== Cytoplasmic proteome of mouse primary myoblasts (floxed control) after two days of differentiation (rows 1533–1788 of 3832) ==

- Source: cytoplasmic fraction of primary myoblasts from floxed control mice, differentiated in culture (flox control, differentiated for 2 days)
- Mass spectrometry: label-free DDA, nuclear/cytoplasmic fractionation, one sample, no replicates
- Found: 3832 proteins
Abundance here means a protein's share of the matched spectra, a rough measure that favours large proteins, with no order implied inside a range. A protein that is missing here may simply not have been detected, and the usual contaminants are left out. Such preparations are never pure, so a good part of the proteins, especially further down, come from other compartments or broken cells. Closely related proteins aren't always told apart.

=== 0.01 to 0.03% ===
Gene name	Accession	Description	Annotated in
Abat	P61922	4-aminobutyrate aminotransferase, mitochondrial	mitochondrion
Abhd12	Q99LR1	Lysophosphatidylserine lipase ABHD12	endoplasmic reticulum and mitochondrion
Abraxas2	Q3TCJ1	BRISC complex subunit Abraxas 2	cytoplasm and nucleus
Acox3	Q9EPL9	Peroxisomal acyl-coenzyme A oxidase 3	peroxisome
Actr10	Q9QZB7	Actin-related protein 10	cytoplasm and cytoskeleton
Adgre5	Q9Z0M6	Adhesion G protein-coupled receptor E5	cell membrane and secreted
Agk	Q9ESW4	Acylglycerol kinase, mitochondrial	mitochondrion
Aida	Q8C4Q6	Axin interactor, dorsalization-associated protein	
Aip	O08915	AH receptor-interacting protein	cytoplasm
Ak4	Q9WUR9	Adenylate kinase 4, mitochondrial	mitochondrion
Akr7a2	Q8CG76	Aflatoxin B1 aldehyde reductase member 2	mitochondrion and Golgi
Alad	P10518	Delta-aminolevulinic acid dehydratase	cytoplasm and cytosol
Aldh16a1	Q571I9	Aldehyde dehydrogenase family 16 member A1	
Anapc4	Q91W96	Anaphase-promoting complex subunit 4	nucleus
Anxa11	P97384	Annexin A11	cytoplasm and melanosome
Apbb1ip	Q8R5A3	Amyloid beta A4 precursor protein-binding family B member 1-interacting protein	cell membrane and cell projection
Araf	P04627	Serine/threonine-protein kinase A-Raf	
Arf4	P61750	ADP-ribosylation factor 4	Golgi and membrane
Arhgap17	Q3UIA2	Rho GTPase-activating protein 17	membrane and cytoplasm
Arpc3	Q9JM76	Actin-related protein 2/3 complex subunit 3	cytoplasm and cytoskeleton
Atg16l1	Q8C0J2	Autophagy-related protein 16-1	cytoplasm and preautophagosomal structure membrane
Atp5me	Q06185	ATP synthase F(0) complex subunit e, mitochondrial	mitochondrion
Atp6ap1	Q9R1Q9	V-type proton ATPase subunit S1	endoplasmic reticulum and cytoplasmic vesicle
Atp6v1c1	Q9Z1G3	V-type proton ATPase subunit C 1	cytoplasmic vesicle and secretory vesicle
B3glct	Q8BHT6	Beta-1,3-glucosyltransferase	endoplasmic reticulum
Bag5	Q8CI32	BAG family molecular chaperone regulator 5	
Bpnt2	Q80V26	Golgi-resident adenosine 3',5'-bisphosphate 3'-phosphatase	Golgi
Bsg	P18572	Basigin	cell membrane and photoreceptor inner segment
Camk1	Q91YS8	Calcium/calmodulin-dependent protein kinase type 1	cytoplasm and nucleus
Carm1	Q9WVG6	Histone-arginine methyltransferase CARM1	nucleus and cytoplasm
Casp3	P70677	Caspase-3	cytoplasm
Cavin4	A2AMM0	Caveolae-associated protein 4	cytoplasm and myofibril
Cbr3	Q8K354	Carbonyl reductase [NADPH] 3	cytoplasm
Cbx3	P23198	Chromobox protein homolog 3	nucleus
Cd9	P40240	CD9 antigen	cell membrane and membrane
Cdk4	P30285	Cyclin-dependent kinase 4	cytoplasm and nucleus
Cdk5rap3	Q99LM2	CDK5 regulatory subunit-associated protein 3	endoplasmic reticulum and cytoplasm
Ciapin1	Q8WTY4	Anamorsin	cytoplasm and nucleus
Cilp	Q66K08	Cartilage intermediate layer protein 1	secreted and extracellular space
Clpp	O88696	ATP-dependent Clp protease proteolytic subunit, mitochondrial	mitochondrion
Cmpk1	Q9DBP5	UMP-CMP kinase	nucleus and cytoplasm
Cnbp	P53996	CCHC-type zinc finger nucleic acid binding protein	nucleus and cytoplasm
Cnot1	Q6ZQ08	CCR4-NOT transcription complex subunit 1	cytoplasm and p-body
Cog2	Q921L5	Conserved oligomeric Golgi complex subunit 2	Golgi
Col4a1	P02463	Collagen alpha-1(IV) chain	secreted and extracellular space
Col4a2	P08122	Collagen alpha-2(IV) chain	secreted and extracellular space
Cotl1	Q9CQI6	Coactosin-like protein	cytoplasm and cytoskeleton
Cox5b	P19536	Cytochrome c oxidase subunit 5B, mitochondrial	mitochondrion
Cpne3	Q8BT60	Copine-3	nucleus and cytoplasm
Crabp1	P62965	Cellular retinoic acid-binding protein 1	cytoplasm
Crlf1	Q9JM58	Cytokine receptor-like factor 1	secreted
Crot	Q9DC50	Peroxisomal carnitine O-octanoyltransferase	peroxisome
Csnk1a1	Q8BK63	Casein kinase I isoform alpha	cytoplasm and cytoskeleton
Ctbp1	O88712	C-terminal-binding protein 1	cytoplasm and nucleus
Ctdp1	Q7TSG2	RNA polymerase II subunit A C-terminal domain phosphatase	nucleus and cytoplasm
Ctps2	P70303	CTP synthase 2	
Ctsz	Q9WUU7	Cathepsin Z	lysosome
Cyc1	Q9D0M3	Cytochrome c1, heme protein, mitochondrial	mitochondrion
Dap	Q91XC8	Death-associated protein 1	
Dap3	Q9ER88	Small ribosomal subunit protein mS29	mitochondrion
Dcaf8	Q8N7N5	DDB1- and CUL4-associated factor 8	nucleus and cytoplasm
Dctn4	Q8CBY8	Dynactin subunit 4	cytoplasm and cytoskeleton
Ddr2	Q62371	Discoidin domain-containing receptor 2	cell membrane
Derl1	Q99J56	Derlin-1	endoplasmic reticulum
Dhx30	Q99PU8	ATP-dependent RNA helicase DHX30	cytoplasm and mitochondrion
Dmd	P11531	Dystrophin	cell membrane and sarcolemma
Dnaja2	Q9QYJ0	DnaJ homolog subfamily A member 2	membrane
Dnaja4	Q9JMC3	DnaJ homolog subfamily A member 4	membrane
Dnajb1	Q9QYJ3	DnaJ homolog subfamily B member 1	cytoplasm and nucleus
Dnajb4	Q9D832	DnaJ homolog subfamily B member 4	cytoplasm and cell membrane
Dock1	Q8BUR4	Dedicator of cytokinesis protein 1	cytoplasm and membrane
Dok1	P97465	Docking protein 1	cytoplasm and nucleus
Dpm1	O70152	Dolichol-phosphate mannosyltransferase subunit 1	endoplasmic reticulum
Dpp8	Q80YA7	Dipeptidyl peptidase 8	cytoplasm
Eif3k	Q9DBZ5	Eukaryotic translation initiation factor 3 subunit K	nucleus and cytoplasm
Elp2	Q91WG4	Elongator complex protein 2	cytoplasm and nucleus
Elp3	Q9CZX0	Elongator complex protein 3	cytoplasm and nucleus
Eml1	Q05BC3	Echinoderm microtubule-associated protein-like 1	cytoplasm and perinuclear region
Eml4	Q3UMY5	Echinoderm microtubule-associated protein-like 4	cytoplasm and cytoskeleton
Eng	Q63961	Endoglin	cell membrane
Erlec1	Q8VEH8	Endoplasmic reticulum lectin 1	endoplasmic reticulum
Ermp1	Q3UVK0	Endoplasmic reticulum metallopeptidase 1	endoplasmic reticulum
Fabp4	P04117	Fatty acid-binding protein, adipocyte	cytoplasm and nucleus
Fads1	Q920L1	Acyl-CoA (8-3)-desaturase	endoplasmic reticulum and mitochondrion
Faf2	Q3TDN2	FAS-associated factor 2	cytoplasm and lipid droplet
Far1	Q922J9	Fatty acyl-CoA reductase 1	peroxisome
Fblim1	Q71FD7	Filamin-binding LIM protein 1	cell junction and focal adhesion
Fdft1	P53798	Squalene synthase	endoplasmic reticulum
Fdxr	Q61578	NADPH:adrenodoxin oxidoreductase, mitochondrial	mitochondrion
Fhod1	Q6P9Q4	FH1/FH2 domain-containing protein 1	cytoplasm and cytosol
Fkbp15	Q6P9Q6	FK506-binding protein 15	cytoplasm and cell projection
Fkbp3	Q62446	Peptidyl-prolyl cis-trans isomerase FKBP3	nucleus
Fnbp1	Q80TY0	Formin-binding protein 1	cytoplasm and cytoskeleton
Fnta	Q61239	Protein farnesyltransferase/geranylgeranyltransferase type-1 subunit alpha	
Fubp3	Q3ULP9	K Homology domain-containing protein	
Galnt1	O08912	Polypeptide N-acetylgalactosaminyltransferase 1	Golgi and secreted
Gbp2	Q9Z0E6	Guanylate-binding protein 2	cytoplasmic vesicle membrane and Golgi
Gclc	P97494	Glutamate--cysteine ligase catalytic subunit	
Get3	O54984	ATPase GET3	cytoplasm and endoplasmic reticulum
Gga2	Q6P5E6	ADP-ribosylation factor-binding protein GGA2	Golgi and endosome membrane
Ggcx	Q9QYC7	Vitamin K-dependent gamma-carboxylase	endoplasmic reticulum
Gmppb	Q8BTZ7	Mannose-1-phosphate guanylyltransferase catalytic subunit beta	cytoplasm
Gnpda2	Q9CRC9	Glucosamine-6-phosphate deaminase 2	cytoplasm
Gorasp2	Q99JX3	Golgi reassembly-stacking protein 2	Golgi and endoplasmic reticulum
Gphn	Q8BUV3	Gephyrin	postsynaptic cell membrane and cell membrane
Gss	P51855	Glutathione synthetase	
Gyg1	Q9R062	Glycogenin-1	cytoplasm and nucleus
Hccs	P53702	Holocytochrome c-type synthase	mitochondrion and membrane
Hibch	Q8QZS1	3-hydroxyisobutyryl-CoA hydrolase, mitochondrial	mitochondrion
Hnrnph1	O35737	Heterogeneous nuclear ribonucleoprotein H	nucleus and nucleoplasm
Hpcal1	P62748	Hippocalcin-like protein 1	membrane
Hspa13	Q8BM72	Heat shock 70 kDa protein 13	microsome and endoplasmic reticulum
Hspa14	Q99M31	Heat shock 70 kDa protein 14	cytoplasm and cytosol
Igf2bp2	Q5SF07	Insulin-like growth factor 2 mRNA-binding protein 2	nucleus and cytoplasm
Igfbp7	Q61581	Insulin-like growth factor-binding protein 7	secreted
Ilf3	Q9Z1X4	Interleukin enhancer-binding factor 3	nucleus and nucleolus
Ipo11	Q8K2V6	Importin-11	cytoplasm and nucleus
Itm2b	O89051	Integral membrane protein 2B	Golgi and cell membrane
Kifbp	Q6ZPU9	KIF-binding protein	cytoplasm and cytoskeleton
Klhdc4	Q921I2	Kelch domain-containing protein 4	
Kpna2	P52293	Importin subunit alpha-1	cytoplasm and nucleus
Lclat1	Q3UN02	Lysocardiolipin acyltransferase 1	endoplasmic reticulum
Lgmn	O89017	Legumain	lysosome
Lpcat3	Q91V01	Lysophospholipid acyltransferase 5	endoplasmic reticulum
Maged1	Q9QYH6	Melanoma-associated antigen D1	nucleus and cytoplasm
Man1a1	P45700	Mannosyl-oligosaccharide 1,2-alpha-mannosidase IA	Golgi
Man2b1	O09159	Lysosomal alpha-mannosidase	lysosome
Map2k4	P47809	Dual specificity mitogen-activated protein kinase kinase 4	cytoplasm and nucleus
Mapk14	P47811	Mitogen-activated protein kinase 14	cytoplasm and nucleus
Mcfd2	Q8K5B2	Multiple coagulation factor deficiency protein 2 homolog	endoplasmic reticulum and Golgi
Mesd	Q9ERE7	LRP chaperone MESD	endoplasmic reticulum
Metap1	Q8BP48	Methionine aminopeptidase 1	cytoplasm
Mfn2	Q80U63	Mitofusin-2	mitochondrion
Minpp1	Q9Z2L6	Multiple inositol polyphosphate phosphatase 1	endoplasmic reticulum and secreted
mKIAA0687	Q6ZQ68	non-specific serine/threonine protein kinase	
Mmut	P16332	Methylmalonyl-CoA mutase, mitochondrial	mitochondrion and cytoplasm
Mospd2	Q9CWP6	Motile sperm domain-containing protein 2	endoplasmic reticulum
Mrpl1	Q99N96	Large ribosomal subunit protein uL1m	mitochondrion
Mrpl38	Q8K2M0	Large ribosomal subunit protein mL38	mitochondrion
Mrps34	Q9JIK9	Small ribosomal subunit protein mS34	mitochondrion
Mrps9	Q9D7N3	Small ribosomal subunit protein uS9m	mitochondrion
Msrb3	Q8BU85	Methionine-R-sulfoxide reductase B3, mitochondrial	endoplasmic reticulum
Msto1	Q2YDW2	Protein misato homolog 1	mitochondrion and cytoplasm
Nagk	Q9QZ08	N-acetyl-D-glucosamine kinase	
Napg	Q9CWZ7	Gamma-soluble NSF attachment protein	membrane and Golgi
Naxe	Q8K4Z3	NAD(P)H-hydrate epimerase	mitochondrion and secreted
Ncapd2	Q8K2Z4	Condensin complex subunit 1	nucleus and cytoplasm
Ndrg1	Q62433	Protein NDRG1	cytoplasm and cytosol
Ndufa8	Q9DCJ5	NADH dehydrogenase [ubiquinone] 1 alpha subcomplex subunit 8	mitochondrion
Nfs1	Q9Z1J3	Cysteine desulfurase	mitochondrion
Npr3	P70180	Atrial natriuretic peptide receptor 3	cell membrane
Nptn	P97300	Neuroplastin	cell membrane and postsynaptic density
Nudt5	Q9JKX6	ADP-sugar pyrophosphatase	nucleus
Nup155	Q99P88	Nuclear pore complex protein Nup155	nucleus and nuclear pore complex
Nxn	P97346	Nucleoredoxin	cytoplasm and cytosol
Oga	Q9EQQ9	Protein O-GlcNAcase	cytoplasm and nucleus
Oplah	Q8K010	5-oxoprolinase	cytoplasm and cytosol
Os9	Q8K2C7	Protein OS-9	endoplasmic reticulum
Oxsr1	Q6P9R2	Serine/threonine-protein kinase OSR1	cytoplasm
P10404	P10404	MLV-related proviral Env polyprotein	virion membrane and cell membrane
P3h4	Q8K2B0	Endoplasmic reticulum protein SC65	endoplasmic reticulum
Pafah1b3	Q61205	Platelet-activating factor acetylhydrolase IB subunit alpha1	cytoplasm
Park7	Q99LX0	Parkinson disease protein 7 homolog	cell membrane and cytoplasm
Pbdc1	Q9D0B6	Protein PBDC1	
Pcbp2	Q61990	Poly(rC)-binding protein 2	nucleus and cytoplasm
Pcyt1a	P49586	Choline-phosphate cytidylyltransferase A	cytoplasm and cytosol
Pdhx	Q8BKZ9	Pyruvate dehydrogenase protein X component, mitochondrial	mitochondrion
Pdp1	Q3UV70	[Pyruvate dehydrogenase [acetyl-transferring]]-phosphatase 1, mitochondrial	mitochondrion
Pgrmc1	O55022	Membrane-associated progesterone receptor component 1	microsome membrane and endoplasmic reticulum
Pigt	Q8BXQ2	GPI-anchor transamidase component PIGT	endoplasmic reticulum
Pip4k2b	Q80XI4	Phosphatidylinositol 5-phosphate 4-kinase type-2 beta	endoplasmic reticulum and cell membrane
Pip4p2	Q9CZX7	Type 2 phosphatidylinositol 4,5-bisphosphate 4-phosphatase	late endosome membrane and lysosome
Plxna1	P70206	Plexin-A1	cell membrane
Pofut1	Q91ZW2	GDP-fucose protein O-fucosyltransferase 1	endoplasmic reticulum
Polr2b	Q8CFI7	DNA-directed RNA polymerase II subunit RPB2	nucleus
Pon3	Q62087	Serum paraoxonase/lactonase 3	secreted and extracellular space
Ppic	P30412	Peptidyl-prolyl cis-trans isomerase C	cytoplasm
Ppm1a	P49443	Protein phosphatase 1A	nucleus and cytoplasm
Ppm1f	Q8CGA0	Protein phosphatase 1F	
Ppm1g	Q61074	Protein phosphatase 1G	nucleus and membrane
Ppp5c	Q60676	Serine/threonine-protein phosphatase 5	nucleus and cytoplasm
Ppp6r1	Q7TSI3	Serine/threonine-protein phosphatase 6 regulatory subunit 1	cytoplasm
Prcp	Q7TMR0	Lysosomal Pro-X carboxypeptidase	lysosome
Preb	Q9WUQ2	Guanine nucleotide-exchange factor SEC12	endoplasmic reticulum and nucleus
Prkag1	O54950	5'-AMP-activated protein kinase subunit gamma-1	
Prkar2a	P12367	cAMP-dependent protein kinase type II-alpha regulatory subunit	cytoplasm and cell membrane
Prpf19	Q99KP6	Pre-mRNA-processing factor 19	nucleus and nucleoplasm
Prps2	Q9CS42	Ribose-phosphate pyrophosphokinase 2	
Prpsap2	Q8R574	Phosphoribosyl pyrophosphate synthase-associated protein 2	
Psmb3	Q9R1P1	Proteasome subunit beta type-3	cytoplasm and nucleus
Psmb4	P99026	Proteasome subunit beta type-4	cytoplasm and nucleus
Psmd4	O35226	26S proteasome non-ATPase regulatory subunit 4	
Ptgr1	Q91YR9	Prostaglandin reductase 1	cytoplasm
Ptgs1	P22437	Prostaglandin G/H synthase 1	microsome membrane and endoplasmic reticulum
Ptpa	P58389	Serine/threonine-protein phosphatase 2A activator	cytoplasm and nucleus
Ptpn9	O35239	Tyrosine-protein phosphatase non-receptor type 9	cytoplasm
Ptpra	P18052	Receptor-type tyrosine-protein phosphatase alpha	cell membrane and cell junction
Q6PIU9	Q6PIU9	Uncharacterized protein FLJ45252 homolog	
Q91V76	Q91V76	Ester hydrolase C11orf54 homolog	nucleus and cytoplasm
Ralb	Q9JIW9	Ras-related protein Ral-B	cell membrane and midbody
Rap2b	P61226	Ras-related protein Rap-2b	recycling endosome membrane
Rexo2	Q9D8S4	Oligoribonuclease, mitochondrial	mitochondrion and cytoplasm
RO60	O08848	RNA-binding protein Ro60	cytoplasm
Rpa1	Q8VEE4	Replication protein A 70 kDa DNA-binding subunit	nucleus and pml body
Rpap3	Q9D706	RNA polymerase II-associated protein 3	
Rpl22	P67984	Large ribosomal subunit protein eL22	cytoplasm
Rpl24	Q8BP67	Large ribosomal subunit protein eL24	cytoplasm
Rpl26	P61255	Large ribosomal subunit protein uL24	cytoplasm
Rpl9	P51410	Large ribosomal subunit protein uL6	cytoplasm
Rps24	P62849	Small ribosomal subunit protein eS24	cytoplasm and nucleus
Rps25	P62852	Small ribosomal subunit protein eS25	cytoplasm
RTRAF	Q9CQE8	RNA transcription, translation and transport factor protein	nucleus and cytoplasm
Sardh	Q99LB7	Sarcosine dehydrogenase, mitochondrial	mitochondrion
Sec61a1	P61620	Protein transport protein Sec61 subunit alpha isoform 1	endoplasmic reticulum
Septin8	Q8CHH9	Septin-8	cytoplasm and cytoskeleton
Sh3glb2	Q8R3V5	Endophilin-B2	cytoplasm
Slc25a1	Q8JZU2	Tricarboxylate transport protein, mitochondrial	mitochondrion
Slc25a20	Q9Z2Z6	Mitochondrial carnitine/acylcarnitine carrier protein	mitochondrion
Slit3	Q9WVB4	Slit homolog 3 protein	secreted
Smpd2	O70572	Sphingomyelin phosphodiesterase 2	cell membrane
Snx3	O70492	Sorting nexin-3	early endosome and cytoplasmic vesicle
Spcs2	Q9CYN2	Signal peptidase complex subunit 2	endoplasmic reticulum
Spg21	Q9CQC8	Maspardin	cytoplasm
Spr	Q64105	Sepiapterin reductase	cytoplasm
Spryd4	Q91WK1	SPRY domain-containing protein 4	
Srprb	P47758	Signal recognition particle receptor subunit beta	endoplasmic reticulum
Stam	P70297	Signal transducing adapter molecule 1	cytoplasm and early endosome membrane
Stat2	Q9WVL2	Signal transducer and activator of transcription 2	cytoplasm and nucleus
Stbd1	Q8C7E7	Starch-binding domain-containing protein 1	preautophagosomal structure membrane and endoplasmic reticulum
Stx7	O70439	Syntaxin-7	early endosome membrane
Tapbp	Q9R233	Tapasin	endoplasmic reticulum
Tbrg4	Q91YM4	FAST kinase domain-containing protein 4	mitochondrion
Thbs4	Q9Z1T2	Thrombospondin-4	endoplasmic reticulum and sarcoplasmic reticulum
Timm50	Q9D880	Mitochondrial import inner membrane translocase subunit TIM50	mitochondrion
Tiprl	Q8BH58	TIP41-like protein	cytoplasm
Tmem33	Q9CR67	Transmembrane protein 33	endoplasmic reticulum and melanosome
Tmf1	B9EKI3	TATA element modulatory factor	cytoplasm and nucleus
Tom1	O88746	Target of Myb1 membrane trafficking protein	cytoplasm and endosome membrane
Tom1l2	Q5SRX1	TOM1-like protein 2	
Tor3a	Q9ER38	Torsin-3A	cytoplasm and endoplasmic reticulum
Tsn	Q62348	Translin	cytoplasm and nucleus
Ube2i	P63280	SUMO-conjugating enzyme UBC9	nucleus and cytoplasm
Ube2z	Q3UE37	Ubiquitin-conjugating enzyme E2 Z	cytoplasm and nucleus
Uchl5	Q9WUP7	Ubiquitin carboxyl-terminal hydrolase isozyme L5	cytoplasm and nucleus
Ufsp2	Q99K23	Ufm1-specific protease 2	endoplasmic reticulum and cytoplasm
Vamp7	P70280	Vesicle-associated membrane protein 7	cytoplasmic vesicle and secretory vesicle membrane
Vapb	Q9QY76	Vesicle-associated membrane protein-associated protein B	endoplasmic reticulum
Vps26b	Q8C0E2	Vacuolar protein sorting-associated protein 26B	cytoplasm and membrane
Vps28	Q9D1C8	Vacuolar protein sorting-associated protein 28 homolog	cell membrane and late endosome membrane
Wdr26	Q8C6G8	WD repeat-containing protein 26	cytoplasm and nucleus
Wipi1	Q8R3E3	WD repeat domain phosphoinositide-interacting protein 1	Golgi and endosome
Yif1b	Q9CX30	Protein YIF1B	endoplasmic reticulum and Golgi
Yme1l1	O88967	ATP-dependent zinc metalloprotease YME1L1	mitochondrion
Ythdf3	Q8BYK6	YTH domain-containing family protein 3	cytoplasm and cytosol
Zfpl1	Q9DB43	Zinc finger protein-like 1	Golgi
Zzef1	Q5SSH7	Zinc finger ZZ-type and EF-hand domain-containing protein 1	